Title: NPM1 (Nucleophosmin), Felis catus

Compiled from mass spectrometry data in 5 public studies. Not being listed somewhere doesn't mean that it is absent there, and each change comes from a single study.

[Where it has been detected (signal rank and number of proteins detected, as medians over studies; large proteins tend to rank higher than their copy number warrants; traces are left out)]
renal medulla  no. 430 of 2400 (1 study)
renal cortex  no. 470 of 2600 (1 study)
connective tissue  no. 410 of 1800 (1 study)
oocytes  no. 590 of 3200 (1 study)
blood serum  no. 700 of 1600 (1 study)
brain  no. 660 of 1300 (1 study)
skeletal muscle  no. 1100 of 2100 (1 study)